Bacteroides thetaiotaomicron BT_2146 – 4-alpha-glucanotransferase (EC 2.4.1.25) (Amylomaltase) (Disproportionating enzyme)

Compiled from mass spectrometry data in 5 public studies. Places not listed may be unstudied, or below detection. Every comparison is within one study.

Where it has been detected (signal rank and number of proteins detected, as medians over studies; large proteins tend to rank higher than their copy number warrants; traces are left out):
cultured cells (Bacteroides thetaiotaomicron with Agathobacter rectalis): rank 750 of 2000 (1 study)
cultured cells: rank 780 of 2000 (3 studies, 600 to 850)

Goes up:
egg-white protein vs glucose as sole carbon source, in Bacteroides thetaiotaomicron VPI-5482 cultures in minimal medium: 3.6-fold (n=3)
mucin vs glucose as sole carbon source, in Bacteroides thetaiotaomicron VPI-5482 cultures in minimal medium: 2.5-fold (n=3)
soy protein vs glucose as sole carbon source, in Bacteroides thetaiotaomicron VPI-5482 cultures in minimal medium: 3.1-fold (n=3)
yeast protein vs glucose as sole carbon source, in Bacteroides thetaiotaomicron VPI-5482 cultures in minimal medium: 2.6-fold (n=3)
bamH deletion vs wild type, in total membrane fraction of Bacteroides thetaiotaomicron VPI-5482 cultured anaerobically in rich medium: 1.7-fold (n=3)
ppGpp0 in rokA deletion vs rokA deletion alone, in whole cells of Bacteroides thetaiotaomicron VPI-5482: 1.6-fold (n=5)

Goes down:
BT1221 (G6PDH) deletion vs wild type, in whole cells of Bacteroides thetaiotaomicron VPI-5482: 1.6-fold (n=6)